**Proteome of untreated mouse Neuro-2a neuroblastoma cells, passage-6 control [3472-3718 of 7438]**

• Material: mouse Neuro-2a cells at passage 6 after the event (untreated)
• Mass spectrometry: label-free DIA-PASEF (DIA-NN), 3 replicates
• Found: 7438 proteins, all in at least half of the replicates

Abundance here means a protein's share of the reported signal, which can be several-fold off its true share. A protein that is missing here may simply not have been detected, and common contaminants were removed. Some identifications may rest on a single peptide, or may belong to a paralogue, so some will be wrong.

| gene | name | share (ppm) | seen in |
| --- | --- | --- | --- |
| Psmd5 | 26S proteasome non-ATPase regulatory subunit 5 | 42 | 3/3 |
| Cbx2 | Chromobox protein homolog 2 | 42 | 3/3 |
| Seh1l | Nucleoporin SEH1 | 42 | 3/3 |
| Tyms | Thymidylate synthase | 42 | 3/3 |
| Fam76a | Protein FAM76A | 42 | 3/3 |
| Rab12 | Ras-related protein Rab-12 | 42 | 3/3 |
| Foxp1 | Forkhead box protein P1 | 42 | 3/3 |
| Ssh1 | Protein phosphatase Slingshot homolog 1 | 42 | 3/3 |
| Wnk1 | Serine/threonine-protein kinase WNK1 | 42 | 3/3 |
| Vps36 | Vacuolar protein-sorting-associated protein 36 | 42 | 3/3 |
| Trim33 | E3 ubiquitin-protein ligase TRIM33 | 42 | 3/3 |
| Tollip | Toll-interacting protein | 42 | 3/3 |
| Ago1/Ago2/Ago3 | Protein argonaute-1 | 42 | 3/3 |
| Ass1 | Argininosuccinate synthase | 42 | 3/3 |
| Zbtb8os | Protein archease | 42 | 3/3 |
| Alkbh5 | RNA demethylase ALKBH5 | 42 | 3/3 |
| Senp7 | Sentrin-specific protease 7 | 42 | 3/3 |
| Pycr1 | Pyrroline-5-carboxylate reductase 1, mitochondrial | 42 | 3/3 |
| Tsr1 | Pre-rRNA-processing protein TSR1 homolog | 42 | 3/3 |
| Abhd16a | Phosphatidylserine lipase ABHD16A | 42 | 3/3 |
| Pkp2 | Plakophilin-2 | 42 | 3/3 |
| Suco | SUN domain-containing ossification factor | 42 | 3/3 |
| Yeats4 | YEATS domain-containing protein 4 | 42 | 3/3 |
| Ddx49 | Probable ATP-dependent RNA helicase DDX49 | 42 | 3/3 |
| Mrps11 | Small ribosomal subunit protein uS11m | 42 | 3/3 |
| Tmtc2 | Protein O-mannosyl-transferase TMTC2 | 42 | 3/3 |
| Ei24 | Etoposide-induced protein 2.4 | 42 | 3/3 |
| Ublcp1 | Ubiquitin-like domain-containing CTD phosphatase 1 | 42 | 3/3 |
| Prepl | Prolyl endopeptidase-like | 42 | 3/3 |
| Ndufaf7 | Protein arginine methyltransferase NDUFAF7, mitochondrial | 42 | 3/3 |
| Parp6 | Protein mono-ADP-ribosyltransferase PARP6 | 42 | 2/3 |
| Lyrm9 | LYR motif-containing protein 9 | 42 | 3/3 |
| Stx1b | Syntaxin-1B | 42 | 3/3 |
| Csnk1g1/Csnk1g3/Csnk1g2 | Casein kinase I isoform gamma-1 | 42 | 3/3 |
| Bcr | Breakpoint cluster region protein | 42 | 3/3 |
| Hjurp | Holliday junction recognition protein | 42 | 3/3 |
| Nkap | NF-kappa-B-activating protein | 42 | 3/3 |
| Mrm3 | rRNA methyltransferase 3, mitochondrial | 42 | 3/3 |
| Cep131 | Centrosomal protein of 131 kDa | 42 | 3/3 |
| Kifc5b | Kinesin-like protein | 42 | 3/3 |
| Mkrn2 | E3 ubiquitin-protein ligase makorin-2 | 42 | 3/3 |
| Alad | Delta-aminolevulinic acid dehydratase | 42 | 3/3 |
| Tnpo2 | Transportin-2 | 42 | 3/3 |
| Glce | D-glucuronyl C5-epimerase | 42 | 3/3 |
| Zfp444 | Zinc finger protein 444 | 42 | 3/3 |
| Mrgbp | MRG/MORF4L-binding protein | 41 | 3/3 |
| Dok1 | Docking protein 1 | 41 | 3/3 |
| Ostf1 | Osteoclast-stimulating factor 1 | 41 | 3/3 |
| P3h3 | Prolyl 3-hydroxylase 3 | 41 | 3/3 |
| Lims1 | LIM and senescent cell antigen-like-containing domain protein 1 | 41 | 3/3 |
| Copg2 | Coatomer subunit gamma-2 | 41 | 3/3 |
| Galnt1 | Polypeptide N-acetylgalactosaminyltransferase 1 | 41 | 3/3 |
| Mga | MAX gene-associated protein | 41 | 3/3 |
| Mpdz | Multiple PDZ domain protein | 41 | 3/3 |
| Tmem176b | Transmembrane protein 176B | 41 | 3/3 |
| Aarsd1 | Alanyl-tRNA editing protein Aarsd1 | 41 | 3/3 |
| Ppp6c | Serine/threonine-protein phosphatase 6 catalytic subunit | 41 | 3/3 |
| Nopchap1 | NOP protein chaperone 1 | 41 | 3/3 |
| Ncapd3 | Condensin-2 complex subunit D3 | 41 | 3/3 |
| Iqgap2 | Ras GTPase-activating-like protein IQGAP2 | 41 | 3/3 |
| Mlkl | Mixed lineage kinase domain-like protein | 41 | 3/3 |
| Esco2 | N-acetyltransferase ESCO2 | 41 | 3/3 |
| 2310022A10Rik | Uncharacterized protein C19orf47 homolog | 41 | 3/3 |
| Fgfr1op2 | FGFR1 oncogene partner 2 homolog | 41 | 3/3 |
| Nectin2 | Nectin-2 | 41 | 3/3 |
| Acaca | Acetyl-CoA carboxylase 1 | 41 | 3/3 |
| Cpeb1 | Cytoplasmic polyadenylation element-binding protein 1 | 41 | 3/3 |
| Dguok | Deoxyguanosine kinase, mitochondrial | 41 | 3/3 |
| Luc7l | Putative RNA-binding protein Luc7-like 1 | 41 | 3/3 |
| Abcb8 | Mitochondrial potassium channel ATP-binding subunit | 41 | 3/3 |
| Slc39a11 | Zinc transporter ZIP11 | 41 | 3/3 |
| Ahdc1 | Transcription factor Gibbin | 41 | 3/3 |
| Ell | RNA polymerase II elongation factor ELL | 41 | 3/3 |
| Ikzf5 | Zinc finger protein Pegasus | 41 | 3/3 |
| Ncor1 | Nuclear receptor corepressor 1 | 41 | 3/3 |
| Tax1bp3 | Tax1-binding protein 3 | 41 | 3/3 |
| Tmem164 | Transmembrane protein 164 | 41 | 3/3 |
| Tmem106a | Transmembrane protein 106A | 41 | 3/3 |
| Asb6 | Ankyrin repeat and SOCS box protein 6 | 41 | 3/3 |
| Rint1 | RAD50-interacting protein 1 | 41 | 3/3 |
| Auh | Methylglutaconyl-CoA hydratase, mitochondrial | 41 | 3/3 |
| Edc3 | Enhancer of mRNA-decapping protein 3 | 41 | 3/3 |
| Tbx2 | T-box transcription factor TBX2 | 41 | 3/3 |
| Lpcat3 | Lysophospholipid acyltransferase 5 | 41 | 3/3 |
| Hmgcr | 3-hydroxy-3-methylglutaryl-coenzyme A reductase | 41 | 3/3 |
| Tox2 | TOX high mobility group box family member 2 | 41 | 3/3 |
| Tuba4a/Tuba1b | Tubulin alpha-4A chain | 41 | 3/3 |
| Prkar1b | cAMP-dependent protein kinase type I-beta regulatory subunit | 41 | 3/3 |
| Sumf2 | Inactive C-alpha-formylglycine-generating enzyme 2 | 41 | 3/3 |
| Prkra | Interferon-inducible double-stranded RNA-dependent protein kinase activator A | 41 | 3/3 |
| Alg1 | Chitobiosyldiphosphodolichol beta-mannosyltransferase | 41 | 3/3 |
| Xrcc6 | X-ray repair cross-complementing protein 6 | 41 | 3/3 |
| Mtrf1l | Peptide chain release factor 1-like, mitochondrial | 40 | 3/3 |
| Ptpmt1 | Phosphatidylglycerophosphatase and protein-tyrosine phosphatase 1 | 40 | 3/3 |
| Mre11 | Double-strand break repair protein MRE11 | 40 | 3/3 |
| Pus7 | Pseudouridylate synthase 7 homolog | 40 | 3/3 |
| Kif11 | Kinesin-like protein KIF11 | 40 | 3/3 |
| Purb | Transcriptional regulator protein Pur-beta | 40 | 3/3 |
| Rcc1l | RCC1-like G exchanging factor-like protein | 40 | 3/3 |
| Carmil2 | Capping protein, Arp2/3 and myosin-I linker protein 2 | 40 | 3/3 |
| Pi4k2b | Phosphatidylinositol 4-kinase type 2-beta | 40 | 3/3 |
| Prkacb | cAMP-dependent protein kinase catalytic subunit beta | 40 | 3/3 |
| Lrp11 | Low-density lipoprotein receptor-related protein 11 | 40 | 3/3 |
| Rnaset2a/Rnaset2b | Ribonuclease T2-A | 40 | 3/3 |
| Arl2 | ADP-ribosylation factor-like protein 2 | 40 | 3/3 |
| Zfp617 | Zfp617 protein | 40 | 3/3 |
| Ube2z | Ubiquitin-conjugating enzyme E2 Z | 40 | 3/3 |
| Banp | Protein BANP | 40 | 3/3 |
| Hira | Protein HIRA | 40 | 3/3 |
| Inf2 | Inverted formin-2 | 40 | 3/3 |
| Paxbp1 | PAX3- and PAX7-binding protein 1 | 40 | 3/3 |
| Custos | Protein CUSTOS | 40 | 3/3 |
| LRWD1 | Leucine-rich repeat and WD repeat-containing protein 1 | 40 | 3/3 |
| Cenpa | Histone H3-like centromeric protein A | 40 | 3/3 |
| Kin | DNA/RNA-binding protein KIN17 | 40 | 3/3 |
| Foxj3 | Forkhead box protein J3 | 40 | 3/3 |
| Cds2 | Phosphatidate cytidylyltransferase 2 | 40 | 3/3 |
| Vac14 | Protein VAC14 homolog | 40 | 3/3 |
| Mms22l | Protein MMS22-like | 40 | 3/3 |
| Pibf1 | Progesterone immunomodulatory-binding factor 1 | 40 | 3/3 |
| Usp34 | Ubiquitin carboxyl-terminal hydrolase 34 | 40 | 3/3 |
| Mief1 | Mitochondrial dynamics protein MID51 | 40 | 3/3 |
| Astn1 | Astrotactin-1 | 40 | 3/3 |
| Phka2 | Phosphorylase b kinase regulatory subunit alpha, liver isoform | 40 | 3/3 |
| Bub1 | Mitotic checkpoint serine/threonine-protein kinase BUB1 | 40 | 3/3 |
| Niban2 | Protein Niban 2 | 40 | 3/3 |
| Fryl | FRY-like transcription coactivator | 40 | 3/3 |
| Tfdp1 | Transcription factor Dp-1 | 40 | 3/3 |
| Pdcd10 | Programmed cell death protein 10 | 40 | 3/3 |
| P3h4 | Endoplasmic reticulum protein SC65 | 40 | 3/3 |
| Brd2 | Bromodomain-containing protein 2 | 40 | 3/3 |
| Usp19 | Ubiquitin carboxyl-terminal hydrolase 19 | 40 | 3/3 |
| Tmbim6 | Bax inhibitor 1 | 40 | 3/3 |
| Atf6b | Cyclic AMP-dependent transcription factor ATF-6 beta | 40 | 3/3 |
| Actr10 | Actin-related protein 10 | 40 | 3/3 |
| Lamb2 | Laminin subunit beta-2 | 40 | 3/3 |
| Rnf14 | E3 ubiquitin-protein ligase RNF14 | 40 | 3/3 |
| Ghitm | Growth hormone-inducible transmembrane protein | 40 | 3/3 |
| Pwwp3a | PWWP domain-containing DNA repair factor 3A | 40 | 3/3 |
| Trim24 | Transcription intermediary factor 1-alpha | 40 | 3/3 |
| Asap1 | Arf-GAP with SH3 domain, ANK repeat and PH domain-containing protein 1 | 40 | 3/3 |
| Uba3 | NEDD8-activating enzyme E1 catalytic subunit | 40 | 3/3 |
| Samd1 | Sterile alpha motif domain-containing protein 1 | 39 | 3/3 |
| Ints1 | Integrator complex subunit 1 | 39 | 3/3 |
| Nt5c3b | 7-methylguanosine phosphate-specific 5'-nucleotidase | 39 | 3/3 |
| Kdm4a | Lysine-specific demethylase 4A | 39 | 3/3 |
| Wdr90 | WD repeat-containing protein 90 | 39 | 2/3 |
| Rell1 | RELT-like protein 1 | 39 | 3/3 |
| Cd40 | Tumor necrosis factor receptor superfamily member 5 | 39 | 3/3 |
| Hsdl1 | Inactive hydroxysteroid dehydrogenase-like protein 1 | 39 | 3/3 |
| Cnot2 | CCR4-NOT transcription complex subunit 2 | 39 | 3/3 |
| Mrps24 | Small ribosomal subunit protein uS3m | 39 | 3/3 |
| Dnajc13 | DnaJ heat shock protein family (Hsp40) member C13 | 39 | 3/3 |
| Arl6ip6 | ADP-ribosylation factor-like protein 6-interacting protein 6 | 39 | 3/3 |
| Irs2 | Insulin receptor substrate 2 | 39 | 3/3 |
| Foxred1 | FAD-dependent oxidoreductase domain-containing protein 1 | 39 | 3/3 |
| Zmym2 | Zinc finger MYM-type protein 2 | 39 | 3/3 |
| Clstn1 | Calsyntenin-1 | 39 | 3/3 |
| Knstrn | Small kinetochore-associated protein | 39 | 3/3 |
| Uhrf2 | E3 ubiquitin-protein ligase UHRF2 | 39 | 3/3 |
| Septin10 | Septin-10 | 39 | 3/3 |
| Coro7 | Coronin-7 | 39 | 3/3 |
| Smim12 | Small integral membrane protein 12 | 39 | 3/3 |
| Atg3 | Ubiquitin-like-conjugating enzyme ATG3 | 39 | 3/3 |
| Lrp1 | Prolow-density lipoprotein receptor-related protein 1 | 39 | 3/3 |
| Kdm5b | Lysine-specific demethylase 5B | 39 | 3/3 |
| Actr5 | Actin-related protein 5 | 39 | 3/3 |
| Clptm1l | Lipid scramblase CLPTM1L | 39 | 3/3 |
| Timm17b | Mitochondrial import inner membrane translocase subunit Tim17-B | 39 | 3/3 |
| Ubp1 | Upstream-binding protein 1 | 39 | 3/3 |
| Fchsd2 | F-BAR and double SH3 domains protein 2 | 39 | 3/3 |
| Smyd5 | Protein-lysine N-trimethyltransferase SMYD5 | 39 | 3/3 |
| Isoc1 | Isochorismatase domain-containing protein 1 | 39 | 3/3 |
| Plin2 | Perilipin-2 | 39 | 3/3 |
| Chd1 | Chromodomain-helicase-DNA-binding protein 1 | 39 | 3/3 |
| Nudcd1 | NudC domain-containing protein 1 | 39 | 3/3 |
| Pdp1 | [Pyruvate dehydrogenase [acetyl-transferring]]-phosphatase 1, mitochondrial | 39 | 3/3 |
| Wrap73 | WD repeat-containing protein WRAP73 | 39 | 3/3 |
| Fam111a | Serine protease FAM111A | 39 | 3/3 |
| Islr2 | Immunoglobulin superfamily containing leucine-rich repeat protein 2 | 39 | 3/3 |
| Kpna1 | Importin subunit alpha-5 | 39 | 3/3 |
| Rpap3 | RNA polymerase II-associated protein 3 | 39 | 3/3 |
| Med20 | Mediator of RNA polymerase II transcription subunit 20 | 39 | 3/3 |
| Mtif3 | Translation initiation factor IF-3, mitochondrial | 39 | 3/3 |
| Arid1b | AT-rich interactive domain-containing protein 1B | 39 | 3/3 |
| Coro1b | Coronin-1B | 39 | 3/3 |
| Pdzd8 | PDZ domain-containing protein 8 | 39 | 3/3 |
| Nosip | Nitric oxide synthase-interacting protein | 39 | 3/3 |
| Elf2 | ETS-related transcription factor Elf-2 | 39 | 3/3 |
| Nars2 | Asparaginyl-tRNA synthetase | 39 | 3/3 |
| Lsm11 | U7 snRNA-associated Sm-like protein LSm11 | 39 | 3/3 |
| Mbd2 | Methyl-CpG-binding domain protein 2 | 39 | 3/3 |
| Mnat1 | CDK-activating kinase assembly factor MAT1 | 39 | 3/3 |
| Zfp37 | Zinc finger protein 37 | 39 | 3/3 |
| Slc27a1 | Long-chain fatty acid transport protein 1 | 39 | 3/3 |
| Babam2 | BRISC and BRCA1-A complex member 2 | 39 | 3/3 |
| Cfap99 | Cilia and flagella-associated protein 99 | 39 | 3/3 |
| Pdcl | Phosducin-like protein | 39 | 3/3 |
| Gpsm1 | G-protein-signaling modulator 1 | 39 | 3/3 |
| Ddx31 | ATP-dependent DNA helicase DDX31 | 39 | 3/3 |
| Trmt5 | tRNA (guanine(37)-N(1))-methyltransferase | 39 | 3/3 |
| Stk3/Stk4 | Serine/threonine-protein kinase 3 | 38 | 3/3 |
| Dhx37 | DEAH (Asp-Glu-Ala-His) box polypeptide 37 | 38 | 3/3 |
| Bard1 | BRCA1-associated RING domain protein 1 | 38 | 3/3 |
| Rock1 | Rho-associated protein kinase 1 | 38 | 3/3 |
| Znf414 | Zinc finger protein 414 | 38 | 3/3 |
| Ube2s | Ubiquitin-conjugating enzyme E2 S | 38 | 3/3 |
| Gle1 | mRNA export factor GLE1 | 38 | 3/3 |
| Dck | Deoxycytidine kinase | 38 | 3/3 |
| Pold3 | DNA polymerase delta subunit 3 | 38 | 3/3 |
| Tacc2 | Transforming acidic coiled-coil-containing protein 2 | 38 | 3/3 |
| Osbpl9 | Oxysterol-binding protein-related protein 9 | 38 | 3/3 |
| Slc35a2 | UDP-galactose translocator | 38 | 3/3 |
| Mis18a | Protein Mis18-alpha | 38 | 3/3 |
| Ptcd1 | Pentatricopeptide repeat-containing protein 1, mitochondrial | 38 | 3/3 |
| Plcd3 | 1-phosphatidylinositol 4,5-bisphosphate phosphodiesterase delta-3 | 38 | 3/3 |
| Gabpa | GA-binding protein alpha chain | 38 | 3/3 |
| Fbxo11 | F-box only protein 11 | 38 | 3/3 |
| Hat1 | Histone acetyltransferase type B catalytic subunit | 38 | 3/3 |
| Slc20a2 | Sodium-dependent phosphate transporter 2 | 38 | 3/3 |
| Ckmt1 | Creatine kinase U-type, mitochondrial | 38 | 3/3 |
| Snx9 | Sorting nexin-9 | 38 | 3/3 |
| Rnf214 | RING finger protein 214 | 38 | 3/3 |
| Ipo4 | Importin-4 | 38 | 3/3 |
| Phf21a | PHD finger protein 21A | 38 | 3/3 |
| Ndufa3 | NADH dehydrogenase [ubiquinone] 1 alpha subcomplex subunit 3 | 38 | 3/3 |
| Dnaaf5 | Dynein axonemal assembly factor 5 | 38 | 3/3 |
| Stx5 | Syntaxin-5 | 38 | 3/3 |
| Q80X32 | UPF0461 protein C5orf24 homolog | 38 | 3/3 |
| Dapk3 | Death-associated protein kinase 3 | 38 | 3/3 |
| Uqcc3 | Ubiquinol-cytochrome-c reductase complex assembly factor 3 | 38 | 3/3 |
| Gtf3c5 | General transcription factor 3C polypeptide 5 | 38 | 3/3 |
| Pkn2 | Serine/threonine-protein kinase N2 | 38 | 3/3 |
| Bub1b | Mitotic checkpoint serine/threonine-protein kinase BUB1 beta | 38 | 3/3 |
| Rad51ap1 | RAD51-associated protein 1 | 38 | 3/3 |
| Ccdc25 | Coiled-coil domain-containing protein 25 | 38 | 3/3 |
| Pccb | Propionyl-CoA carboxylase beta chain, mitochondrial | 38 | 3/3 |
| Mtdh | Protein LYRIC | 38 | 3/3 |
| Usp3 | Ubiquitin carboxyl-terminal hydrolase 3 | 38 | 3/3 |
| Pdxk | Pyridoxal kinase | 38 | 3/3 |
| FAM120A | Constitutive coactivator of PPAR-gamma-like protein 1 | 38 | 3/3 |
| Cul5 | Cullin-5 | 38 | 3/3 |
| Ints5 | Integrator complex subunit 5 | 38 | 3/3 |
| Rabgef1 | Rab5 GDP/GTP exchange factor | 38 | 3/3 |
| Itfg1 | T-cell immunomodulatory protein | 38 | 3/3 |
| Orc6 | Origin recognition complex subunit 6 | 38 | 3/3 |
| Pla2g15 | Lysosomal phospholipase A and acyltransferase | 38 | 3/3 |